**Meiotically up-regulated gene 33 protein (mug33), Schizosaccharomyces pombe [O74472]**

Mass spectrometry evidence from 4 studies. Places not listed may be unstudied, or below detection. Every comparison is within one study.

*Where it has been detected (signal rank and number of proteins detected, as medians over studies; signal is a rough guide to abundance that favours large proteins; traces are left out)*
* cultured cells	#1700 of 3600 (1 study)

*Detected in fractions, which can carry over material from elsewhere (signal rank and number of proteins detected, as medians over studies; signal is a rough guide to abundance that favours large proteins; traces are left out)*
* cultured cells, culture medium	#530 of 2800 (1 study)

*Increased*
* thiamine (3 h, slp1 repression) vs no thiamine (3 h), in fission yeast p41-nmt1:slp1 cells grown in EMM: 1.9x (n=4)
* thiamine (4 h, slp1 repression) vs 0 h, in fission yeast p41-nmt1:slp1 cells grown in EMM: 1.9x (n=4)
* thiamine (5 h, slp1 repression) vs 0 h, in fission yeast p41-nmt1:slp1 cells grown in EMM: 2.2x (n=4)
* thiamine (6 h, slp1 repression) vs 0 h, in fission yeast p41-nmt1:slp1 cells grown in EMM: 2.6x (n=4)
* phosphate-free medium for 12 h vs before starvation, in Schizosaccharomyces pombe whole-cell lysates: 1.7x
* phosphate-free medium for 24 h vs before starvation, in Schizosaccharomyces pombe whole-cell lysates: 2.6x